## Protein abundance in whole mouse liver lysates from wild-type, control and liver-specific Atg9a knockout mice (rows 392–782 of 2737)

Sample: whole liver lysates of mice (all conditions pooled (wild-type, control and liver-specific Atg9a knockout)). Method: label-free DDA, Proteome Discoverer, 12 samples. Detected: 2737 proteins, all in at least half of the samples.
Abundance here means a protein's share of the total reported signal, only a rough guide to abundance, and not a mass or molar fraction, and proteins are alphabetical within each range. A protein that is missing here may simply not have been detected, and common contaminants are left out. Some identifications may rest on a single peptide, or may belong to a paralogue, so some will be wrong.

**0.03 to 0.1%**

Acsm5
Aldh5a1
Cct6a
Ces1c
Coasy
Cyb5b
Cyp2a5
Cyp2c37
Cyp2c70
Dpp3
Eif3a
Flnb
Hibch
Hnrnpk
Ide
Krt18
Krt8
Kynu
Lman1
Msra
Mtch2
Mup2
Nadk2
Ndufs2
Nit2
Nudt7
Pdcd6ip
Pls3
Ppp2r1a
Prdx2
Psme1
Rpl3
Rpl7
Rpl7a
Rpl8
Rps18
Rps3a
Sec23a
Slc25a1
Ttc36
Usp5
Vps35

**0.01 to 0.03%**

Aacs
Aadat
Abcb11
Abce1
Abcg5
Acaa1a
Acaa1b
Acaca
Acad10
Acad11
Acad8
Acad9
Acadsb
Acot12
Actn4
Actr2
Actr3
Acy1
Acy3
Adhfe1
Aldh16a1
Aldoa
Amacr
Anp32a
Anxa4
Anxa7
Aox1
Ap1b1
Ap2a2
Apeh
Apob
Arcn1
Arf3
Arhgdia
Arpc2
Asap2
Asgr1
Atad3a
Atic
Atp11c
Atp2a2
Atp5mf
Atp6v1a
Bbox1
Bcap31
Bckdha
Bckdhb
Blmh
Ca2
Calm2
Calu
Cap1
Cast
Cbr3
Cct7
Cfl1
Cisd1
Cluh
Cmbl
Cmpk1
Copg1
Copg2
Coq8a
Coq9
Coro1b
Cox5a
Cox5b
Cox6b1
Cox6c
Cpox
Ctsb
Ctsd
Cycs
Cyp2c23
Cyp2c50
Cyp2j5
Cyp3a13
Cyp4f14
Cyp4v2
Cyp7b1
Dcxr
Ddah1
Ddb1
Ddi2
Ddost
Ddx1
Decr2
Dglucy
Dhdh
Dhrs1
Dhrs4
Dnaja1
Dnm1l
Dnpep
Dpp4
Dstn
Ech1
Echdc2
Eci2
Eef1b
Egfr
Eif2s2
Eif2s3x
Eif3b
Eif3c
Eif3d
Eif3e
Eif3f
Eif3l
Eif4g1
Eif5a
Entpd5
Erap1
Etf1
Ethe1
Etnppl
Faah
Farsa
Fdps
Fdx1
Fech
Fga
Fgb
Fgg
Fggy
Fkbp4
Galk1
Galm
Gatd3
Gc
Gcat
Gckr
Gcn1
Gk
Glod4
Glyctk
Gm4952
Gne
Gpd2
Gpt2
Gspt1
Gsr
Gss
Gstm2
Gsto1
Gstt2
Gstt3
Hao1
Hint1
Hint2
Hmgb1
Hmgcl
Hmgcs1
Hnrnpa2b1
Hnrnpu
Hpx
Hsd17b12
Hsd17b13
Hsd17b2
Hsd17b6
Hsd17b8
Hsd3b3
Hsd3b5
Hsdl2
Hsph1
Iah1
Iars1
Iars2
Idh3a
Ido2
Iigp1
Isoc2a
Kars1
Keg1
Khk
Kpnb1
Kyat1
Lactb2
Lamp2
Ldhd
Letm1
Lgals9
Lrp1
Lypla1
Man2a1
Mars1
Mettl26
Mif
Mlycd
Mpc2
Mpst
Msn
Mtarc1
Mup17
Mup20
Naca
Nampt
Naprt
Nars1
Ncl
Ndufa10
Ndufa4
Ndufa9
Ndufs3
Nherf1
Nit1
Nme1
Nqo2
Nucb1
Ola1
Opa1
Paics
Pbld2
Pcbd1
Pcbp1
Pcyox1
Pcyt2
Pdhb
Pdia5
Pdxk
Pgls
Phyh
Pkm
Pm20d1
Pmpca
Polr2a
Prdx3
Prdx4
Prep
Prkcsh
Prodh2
Psma1
Psma2
Psma3
Psma4
Psma5
Psma6
Psma7
Psmb1
Psmb2
Psmb3
Psmb6
Psmb7
Psmc1
Psmc3
Psmc4
Psmc5
Psmd12
Psmd13
Psmd4
Psmd6
Psmd7
Psme2
Pter
Ptgr3
Qars1
Rab10
Rab11b
Rack1
Rad23b
Ran
Rars1
Reep6
Rmnd5a
Rnh1
Rnpep
Rpl10
Rpl10a
Rpl12
Rpl13
Rpl13a
Rpl14
Rpl15
Rpl17
Rpl18
Rpl22
Rpl23
Rpl23a
Rpl27
Rpl35a
Rpl5
Rplp2
Rpn2
Rps11
Rps13
Rps14
Rps15a
Rps16
Rps19
Rps2
Rps20
Rps23
Rps25
Rps6
Rps7
Rps8
Rtcb
Ruvbl2
Sacm1l
Samhd1
Sar1b
Sars1
Scrn2
Sdhc
Sec24a
Serpina1a
Serpina1b
Serpina1d
Sfxn1
Shpk
Slc25a10
Slc25a11
Slc25a22
Slc2a2
Slc4a1
Slco1b2
Spr
Sptan1
Sqor
St13
Stard10
Tecr
Thnsl2
Tmem205
Tomm70
Tpmt
Tpp2
Tpt1
Ttc39c
Ttpa
Ttr
Tuba4a
Tubb4b
Txnl1
Txnrd1
Uggt1
Ugt1a6
Ugt1a9
Ugt3a2
Uqcrb
Uqcrfs1
Urah
Uso1
Vcl
Vdac2
Vdac3
Wdr1
Xylb
Ywhag